KPNA1 (Importin subunit alpha-5), Bos taurus

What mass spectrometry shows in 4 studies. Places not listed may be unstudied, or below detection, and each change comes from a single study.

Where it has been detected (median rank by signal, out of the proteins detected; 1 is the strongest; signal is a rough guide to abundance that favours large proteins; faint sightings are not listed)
myoblasts — rank 1900 of 4800 (1 study)
submandibular gland — rank 2100 of 3100 (1 study)
granulosa cells — rank 2800 of 4100 (1 study)

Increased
heat inactivation after EV depletion vs heat inactivation before EV depletion [small extracellular vesicles isolated by ultracentrifugation from foetal bovine serum]: 2.1-fold (n=3)